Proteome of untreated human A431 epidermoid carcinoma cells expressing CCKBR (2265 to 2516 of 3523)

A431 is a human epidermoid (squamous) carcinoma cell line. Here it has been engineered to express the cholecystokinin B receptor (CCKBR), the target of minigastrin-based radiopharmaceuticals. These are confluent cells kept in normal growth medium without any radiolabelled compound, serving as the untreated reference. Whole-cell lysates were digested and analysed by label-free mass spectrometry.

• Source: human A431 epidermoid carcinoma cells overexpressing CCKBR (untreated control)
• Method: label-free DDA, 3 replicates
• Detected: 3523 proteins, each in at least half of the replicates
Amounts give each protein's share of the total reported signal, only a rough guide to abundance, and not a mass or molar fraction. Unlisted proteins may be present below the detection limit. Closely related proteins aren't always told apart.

Rank	Gene name	Protein	Abundance (ppm)	Seen in
2265	SSR1	Translocon-associated protein subunit alpha	25	3/3
2266	GINS3	DNA replication complex GINS protein PSF3	25	3/3
2267	NUP107	Nuclear pore complex protein Nup107	25	3/3
2268	DDX52	Probable ATP-dependent RNA helicase DDX52	25	3/3
2269	GTPBP1	GTP-binding protein 1	25	3/3
2270	TIMM9	Mitochondrial import inner membrane translocase subunit Tim9	25	3/3
2271	PRP4K	Serine/threonine-protein kinase PRP4 homolog	25	3/3
2272	SLC2A1	Solute carrier family 2, facilitated glucose transporter member 1	25	3/3
2273	MAGED2	Melanoma-associated antigen D2	25	3/3
2274	SLTM	SAFB-like transcription modulator	25	3/3
2275	GRHL2	Grainyhead-like protein 2 homolog	25	3/3
2276	BCR	Breakpoint cluster region protein	25	3/3
2277	SMARCC2	SWI/SNF complex subunit SMARCC2	25	3/3
2278	TOR1AIP1	Torsin-1A-interacting protein 1	25	3/3
2279	ATP5MF	ATP synthase F(0) complex subunit f, mitochondrial	25	3/3
2280	ABRAXAS2	BRISC complex subunit Abraxas 2	25	3/3
2281	SUPV3L1	ATP-dependent RNA helicase SUPV3L1, mitochondrial	25	3/3
2282	NOL10	Nucleolar protein 10	25	3/3
2283	HS1BP3	HCLS1-binding protein 3	25	3/3
2284	MRTFB	Myocardin-related transcription factor B	25	3/3
2285	SAP30BP	SAP30-binding protein	25	3/3
2286	MIPEP	Mitochondrial intermediate peptidase	25	3/3
2287	FASTKD2	FAST kinase domain-containing protein 2, mitochondrial	25	3/3
2288	RBM22	Pre-mRNA-splicing factor RBM22	25	3/3
2289	COMMD9	COMM domain-containing protein 9	25	3/3
2290	PALLD	Palladin	25	3/3
2291	NIF3L1	NIF3-like protein 1	25	3/3
2292	LSR	Lipolysis-stimulated lipoprotein receptor	25	3/3
2293	PPP1R10	Serine/threonine-protein phosphatase 1 regulatory subunit 10	25	3/3
2294	UBE2E2/UBE2E3	Ubiquitin-conjugating enzyme E2 E2	25	3/3
2295	GSTT2B/GSTT2	Glutathione S-transferase theta-2B	25	3/3
2296	SNAP29	Synaptosomal-associated protein 29	25	3/3
2297	PDCD4	Programmed cell death protein 4	25	3/3
2298	MRI1	Methylthioribose-1-phosphate isomerase	25	3/3
2299	UQCC2	Ubiquinol-cytochrome c reductase complex assembly factor 2	25	3/3
2300	AATF	Protein AATF	25	3/3
2301	CTSH	Pro-cathepsin H	25	3/3
2302	CTTNBP2NL	CTTNBP2 N-terminal-like protein	25	3/3
2303	MTDH	Protein LYRIC	24	3/3
2304	MAK16	Protein MAK16 homolog	24	3/3
2305	XRCC1	DNA repair protein XRCC1	24	3/3
2306	CMSS1	Protein CMSS1	24	3/3
2307	PPP2R5E	Serine/threonine-protein phosphatase 2A 56 kDa regulatory subunit epsilon isoform	24	3/3
2308	KIF2A	Kinesin-like protein KIF2A	24	3/3
2309	PUS1	Pseudouridylate synthase 1 homolog	24	3/3
2310	UTP3	Something about silencing protein 10	24	3/3
2311	RRP1	Ribosomal RNA processing protein 1 homolog A	24	3/3
2312	PPAN	Suppressor of SWI4 1 homolog	24	3/3
2313	NACC1	Nucleus accumbens-associated protein 1	24	3/3
2314	IAH1	Isoamyl acetate-hydrolyzing esterase 1 homolog	24	3/3
2315	SCYL1	N-terminal kinase-like protein	24	3/3
2316	FLOT2	Flotillin-2	24	3/3
2317	DCTD	Deoxycytidylate deaminase	24	3/3
2318	CDC42EP1	Cdc42 effector protein 1	24	3/3
2319	CDA	Cytidine deaminase	24	3/3
2320	CAPZA2	F-actin-capping protein subunit alpha-2	24	3/3
2321	AK6	Adenylate kinase isoenzyme 6	24	3/3
2322	FOSL1	Fos-related antigen 1	24	3/3
2323	TRIP10	Cdc42-interacting protein 4	24	3/3
2324	BCKDHA	2-oxoisovalerate dehydrogenase subunit alpha, mitochondrial	24	3/3
2325	DCTN4	Dynactin subunit 4	24	3/3
2326	SMAP1	Stromal membrane-associated protein 1	24	3/3
2327	OTULIN	Ubiquitin thioesterase otulin	24	3/3
2328	PCID2	PCI domain-containing protein 2	24	3/3
2329	NDUFB9	NADH dehydrogenase [ubiquinone] 1 beta subcomplex subunit 9	24	3/3
2330	CFL2	Cofilin-2	24	3/3
2331	PATL1	Protein PAT1 homolog 1	24	3/3
2332	DFFA	DNA fragmentation factor subunit alpha	24	3/3
2333	SHTN1	Shootin-1	24	3/3
2334	MRPS18A	Large ribosomal subunit protein mL66	23	3/3
2335	AURKB	Aurora kinase B	23	3/3
2336	MRPL21	Large ribosomal subunit protein bL21m	23	3/3
2337	NLN	Neurolysin, mitochondrial	23	3/3
2338	MTX2	Metaxin-2	23	3/3
2339	NDUFAF2	NADH dehydrogenase [ubiquinone] 1 alpha subcomplex assembly factor 2	23	3/3
2340	CFAP46	Cilia- and flagella-associated protein 46	23	2/3
2341	AAGAB	Alpha- and gamma-adaptin-binding protein p34	23	3/3
2342	CTSZ	Cathepsin Z	23	3/3
2343	PSMG4	Proteasome assembly chaperone 4	23	3/3
2344	NEDD1	Protein NEDD1	23	3/3
2345	MRPL28	Large ribosomal subunit protein bL28m	23	3/3
2346	APPL1	DCC-interacting protein 13-alpha	23	3/3
2347	NUP58	Nucleoporin p58/p45	23	3/3
2348	GID8	Glucose-induced degradation protein 8 homolog	23	3/3
2349	TM9SF2	Transmembrane 9 superfamily member 2	23	3/3
2350	MRPL9	Large ribosomal subunit protein bL9m	23	3/3
2351	SEC24A	Protein transport protein Sec24A	23	3/3
2352	STK10	Serine/threonine-protein kinase 10	23	3/3
2353	OAS3	2'-5'-oligoadenylate synthase 3	23	3/3
2354	EIF2D	Eukaryotic translation initiation factor 2D	23	3/3
2355	MAPK14	Mitogen-activated protein kinase 14	22	3/3
2356	SLC25A22	Mitochondrial glutamate carrier 1	22	3/3
2357	RNF20	E3 ubiquitin-protein ligase BRE1A	22	3/3
2358	QNG1	Queuosine 5'-phosphate N-glycosylase/hydrolase	22	3/3
2359	LRRC40	Leucine-rich repeat-containing protein 40	22	3/3
2360	NELFA	Negative elongation factor A	22	3/3
2361	RRP7A	Ribosomal RNA-processing protein 7 homolog A	22	3/3
2362	FASTKD5	FAST kinase domain-containing protein 5, mitochondrial	22	3/3
2363	EVPL	Envoplakin	22	3/3
2364	THEM6	Protein THEM6	22	3/3
2365	DPY30	Protein dpy-30 homolog	22	3/3
2366	NUP188	Nucleoporin NUP188	22	3/3
2367	WAPL	Wings apart-like protein homolog	22	3/3
2368	SIN3A	Paired amphipathic helix protein Sin3a	22	3/3
2369	AKAP8	A-kinase anchor protein 8	22	3/3
2370	WASF2	Actin-binding protein WASF2	22	3/3
2371	OTUD6B	Deubiquitinase OTUD6B	22	3/3
2372	EMC2	ER membrane protein complex subunit 2	22	3/3
2373	IGFBP7	Insulin-like growth factor-binding protein 7	22	3/3
2374	PTK2	Focal adhesion kinase 1	22	3/3
2375	CD59	CD59 glycoprotein	22	3/3
2376	COMMD8	COMM domain-containing protein 8	22	3/3
2377	MGME1	Mitochondrial genome maintenance exonuclease 1	22	3/3
2378	UQCRQ	Cytochrome b-c1 complex subunit 8	22	2/3
2379	TRAFD1	TRAF-type zinc finger domain-containing protein 1	22	3/3
2380	VPS37B	Vacuolar protein sorting-associated protein 37B	22	3/3
2381	GTF2E1	General transcription factor IIE subunit 1	22	3/3
2382	CMAS	N-acylneuraminate cytidylyltransferase	22	3/3
2383	LSM14B	Protein LSM14 homolog B	22	3/3
2384	POLR2L	DNA-directed RNA polymerases I, II, and III subunit RPABC5	22	3/3
2385	INTS13	Integrator complex subunit 13	22	3/3
2386	KDM1A	Lysine-specific histone demethylase 1A	22	3/3
2387	KIFBP	KIF-binding protein	22	3/3
2388	MRPL14	Large ribosomal subunit protein uL14m	22	3/3
2389	FKBP15	FK506-binding protein 15	21	3/3
2390	GATD1	Glutamine amidotransferase-like class 1 domain-containing protein 1	21	3/3
2391	RTKN	Rhotekin	21	3/3
2392	ACSL3	Fatty acid CoA ligase Acsl3	21	3/3
2393	MRPL48	Large ribosomal subunit protein mL48	21	3/3
2394	LAMTOR1	Ragulator complex protein LAMTOR1	21	3/3
2395	DNASE2	Deoxyribonuclease-2-alpha	21	3/3
2396	NFKB1	Nuclear factor NF-kappa-B p105 subunit	21	3/3
2397	PFDN4	Prefoldin subunit 4	21	3/3
2398	CCDC47	PAT complex subunit CCDC47	21	3/3
2399	LRWD1	Leucine-rich repeat and WD repeat-containing protein 1	21	3/3
2400	PWP2	Periodic tryptophan protein 2 homolog	21	3/3
2401	MRPL17	Large ribosomal subunit protein bL17m	21	3/3
2402	MRRF	Ribosome-recycling factor, mitochondrial	21	3/3
2403	GLRX5	Glutaredoxin-related protein 5, mitochondrial	21	3/3
2404	CDK2AP1/CDK2AP2	Cyclin-dependent kinase 2-associated protein 1	21	3/3
2405	NOP14	Nucleolar protein 14	21	3/3
2406	COX7A2L	Cytochrome c oxidase subunit 7A2-like, mitochondrial	21	3/3
2407	AP1M1	AP-1 complex subunit mu-1	21	2/3
2408	MAP7D1	MAP7 domain-containing protein 1	21	3/3
2409	PPP2R1B	Serine/threonine-protein phosphatase 2A 65 kDa regulatory subunit A beta isoform	21	3/3
2410	TM9SF3	Transmembrane 9 superfamily member 3	21	3/3
2411	ATAD3B	ATPase family AAA domain-containing protein 3B	21	3/3
2412	GSDME	Gasdermin-E	21	3/3
2413	TRAPPC3	Trafficking protein particle complex subunit 3	21	3/3
2414	NGDN	Neuroguidin	21	3/3
2415	HP1BP3	Heterochromatin protein 1-binding protein 3	21	3/3
2416	NDUFA7	NADH dehydrogenase [ubiquinone] 1 alpha subcomplex subunit 7	21	3/3
2417	MYL9	Myosin regulatory light polypeptide 9	21	3/3
2418	TMED5	Transmembrane emp24 domain-containing protein 5	21	3/3
2419	LZIC	Protein LZIC	21	3/3
2420	CD2BP2	CD2 antigen cytoplasmic tail-binding protein 2	21	3/3
2421	MCAT	Malonyl-CoA-acyl carrier protein transacylase, mitochondrial	21	3/3
2422	RAB18	Ras-related protein Rab-18	21	3/3
2423	DDI2	Protein DDI1 homolog 2	21	3/3
2424	HAGH	Hydroxyacylglutathione hydrolase, mitochondrial	21	3/3
2425	CUSTOS	Protein CUSTOS	21	3/3
2426	EMC1	ER membrane protein complex subunit 1	21	3/3
2427	ARMT1	Damage-control phosphatase ARMT1	20	3/3
2428	GOPC	Golgi-associated PDZ and coiled-coil motif-containing protein	20	3/3
2429	NTMT1	N-terminal Xaa-Pro-Lys N-methyltransferase 1	20	3/3
2430	DDX24	ATP-dependent RNA helicase DDX24	20	3/3
2431	NDUFB10	NADH dehydrogenase [ubiquinone] 1 beta subcomplex subunit 10	20	3/3
2432	AAAS	Aladin	20	3/3
2433	STRN4	Striatin-4	20	3/3
2434	TTC27	Tetratricopeptide repeat protein 27	20	3/3
2435	GGA1	ADP-ribosylation factor-binding protein GGA1	20	3/3
2436	PPIG	Peptidyl-prolyl cis-trans isomerase G	20	3/3
2437	NSUN5	28S rRNA (cytosine-C(5))-methyltransferase	20	3/3
2438	SHMT1	Serine hydroxymethyltransferase, cytosolic	20	3/3
2439	NAPRT	Nicotinate phosphoribosyltransferase	20	3/3
2440	LCMT1	Leucine carboxyl methyltransferase 1	20	3/3
2441	FAHD2A	Oxaloacetate tautomerase FAHD2A, mitochondrial	20	3/3
2442	CUL4B	Cullin-4B	20	3/3
2443	SSU72	RNA polymerase II subunit A C-terminal domain phosphatase SSU72	20	3/3
2444	AKT1	RAC-alpha serine/threonine-protein kinase	20	3/3
2445	BDH1	D-beta-hydroxybutyrate dehydrogenase, mitochondrial	20	3/3
2446	ACAA1	3-ketoacyl-CoA thiolase, peroxisomal	20	3/3
2447	PARVA	Alpha-parvin	20	3/3
2448	SMARCD2	SWI/SNF-related matrix-associated actin-dependent regulator of chromatin subfamily D member 2	20	3/3
2449	TNPO3	Transportin-3	20	3/3
2450	ZW10	Centromere/kinetochore protein zw10 homolog	20	3/3
2451	TIPRL	TIP41-like protein	20	3/3
2452	GNS	N-acetylglucosamine-6-sulfatase	20	3/3
2453	EIF1AD	Probable RNA-binding protein EIF1AD	20	3/3
2454	ARHGAP29	Rho GTPase-activating protein 29	20	3/3
2455	POLR1G	DNA-directed RNA polymerase I subunit RPA34	20	3/3
2456	ITGA3	Integrin alpha-3	20	3/3
2457	PCBD1	Pterin-4-alpha-carbinolamine dehydratase	20	3/3
2458	RBM12B	RNA-binding protein 12B	20	3/3
2459	TACSTD2	Tumor-associated calcium signal transducer 2	20	3/3
2460	MALSU1	Mitochondrial assembly of ribosomal large subunit protein 1	20	3/3
2461	CCNK	Cyclin-K	20	3/3
2462	CWC15	Spliceosome-associated protein CWC15 homolog	19	3/3
2463	ARHGEF7	Rho guanine nucleotide exchange factor 7	19	3/3
2464	ISOC1	Isochorismatase domain-containing protein 1	19	3/3
2465	SLC38A2	Sodium-coupled neutral amino acid symporter 2	19	3/3
2466	MRPS30	Large ribosomal subunit protein mL65	19	3/3
2467	DUSP3	Dual specificity protein phosphatase 3	19	3/3
2468	CASK	Peripheral plasma membrane protein CASK	19	3/3
2469	IFI30	Gamma-interferon-inducible lysosomal thiol reductase	19	3/3
2470	M6PR	Cation-dependent mannose-6-phosphate receptor	19	2/3
2471	ARMC1	Armadillo repeat-containing protein 1	19	3/3
2472	NBN	Nibrin	19	3/3
2473	JMJD6	Bifunctional arginine demethylase and lysyl-hydroxylase JMJD6	19	3/3
2474	NDUFB4	NADH dehydrogenase [ubiquinone] 1 beta subcomplex subunit 4	19	3/3
2475	DHX38	Pre-mRNA-splicing factor ATP-dependent RNA helicase PRP16	19	3/3
2476	RRP8	Ribosomal RNA-processing protein 8	19	3/3
2477	NUDT16	U8 snoRNA-decapping enzyme	19	3/3
2478	NCOA5	Nuclear receptor coactivator 5	19	3/3
2479	COPS7A	COP9 signalosome complex subunit 7a	19	3/3
2480	GNL3L	Guanine nucleotide-binding protein-like 3-like protein	19	3/3
2481	C1orf122	Uncharacterized protein C1orf122	19	3/3
2482	BAZ1B	Tyrosine-protein kinase BAZ1B	19	3/3
2483	SRA1	Steroid receptor RNA activator 1	19	3/3
2484	METTL3	N(6)-adenosine-methyltransferase catalytic subunit METTL3	19	3/3
2485	ERAL1	GTPase Era, mitochondrial	19	3/3
2486	PPT1	Palmitoyl-protein thioesterase 1	19	3/3
2487	CDC27	Cell division cycle protein 27 homolog	19	3/3
2488	ITPK1	Inositol-tetrakisphosphate 1-kinase	19	3/3
2489	SSH3	Protein phosphatase Slingshot homolog 3	19	3/3
2490	PITHD1	PITH domain-containing protein 1	19	3/3
2491	MAX	Protein max	19	3/3
2492	DDX56	Probable ATP-dependent RNA helicase DDX56	19	3/3
2493	MSI2	RNA-binding protein Musashi homolog 2	19	3/3
2494	P4HA2	Prolyl 4-hydroxylase subunit alpha-2	19	3/3
2495	RNF2	E3 ubiquitin-protein ligase RING2	19	3/3
2496	CHAMP1	Chromosome alignment-maintaining phosphoprotein 1	19	3/3
2497	NCBP3	Nuclear cap-binding protein subunit 3	18	3/3
2498	QRICH1	Transcriptional regulator QRICH1	18	3/3
2499	COMMD3	COMM domain-containing protein 3	18	3/3
2500	GPD1L	Glycerol-3-phosphate dehydrogenase 1-like protein	18	2/3
2501	PRPSAP1	Phosphoribosyl pyrophosphate synthase-associated protein 1	18	3/3
2502	HSD17B12	Very-long-chain 3-oxoacyl-CoA reductase	18	3/3
2503	GTF3C4	General transcription factor 3C polypeptide 4	18	3/3
2504	ATP6V1F	V-type proton ATPase subunit F	18	3/3
2505	PCM1	Pericentriolar material 1 protein	18	3/3
2506	RPP40	Ribonuclease P protein subunit p40	18	3/3
2507	WWTR1	WW domain-containing transcription regulator protein 1	18	3/3
2508	EPN1	Epsin-1	18	3/3
2509	NUDT19	Acyl-coenzyme A diphosphatase NUDT19	18	3/3
2510	TOLLIP	Toll-interacting protein	18	3/3
2511	SETD3	Actin-histidine N-methyltransferase	18	3/3
2512	PRIM1	DNA primase small subunit	18	3/3
2513	MVD	Diphosphomevalonate decarboxylase	18	3/3
2514	MRPL42	Large ribosomal subunit protein mL42	18	3/3
2515	PARN	Poly(A)-specific ribonuclease PARN	18	3/3
2516	MAP3K20	Mitogen-activated protein kinase kinase kinase 20	18	3/3